# Eubacterium maltosivorans grown on carnitine compared with glycine betaine

The human gut acetogen Eubacterium maltosivorans was grown in a peptone and yeast extract medium with 20 mM L-carnitine or 20 mM glycine betaine as the added quaternary amine. Betaine is demethylated by corrinoid-dependent methyltransferases of the MttB superfamily, which pass its methyl group into the Wood–Ljungdahl pathway. Carnitine has a different structure and is expected to be broken down by other routes.

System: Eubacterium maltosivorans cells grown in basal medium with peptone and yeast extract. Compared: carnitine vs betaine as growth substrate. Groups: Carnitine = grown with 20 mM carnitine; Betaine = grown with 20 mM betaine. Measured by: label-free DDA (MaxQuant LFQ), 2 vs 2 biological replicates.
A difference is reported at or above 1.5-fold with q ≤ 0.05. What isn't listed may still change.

Of 462 proteins compared, none was higher and 1 lower in “Carnitine” than in “Betaine”.

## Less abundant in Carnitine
trimethylamine methyltransferase (YI_27780): 390×.

The sharpest difference is a MttB-superfamily methyltransferase, annotated as trimethylamine methyltransferase, which is far lower in carnitine-grown cells. This fits a betaine-induced demethylation enzyme. Ribosomal proteins tend to be higher on carnitine, which may reflect a difference in growth rate.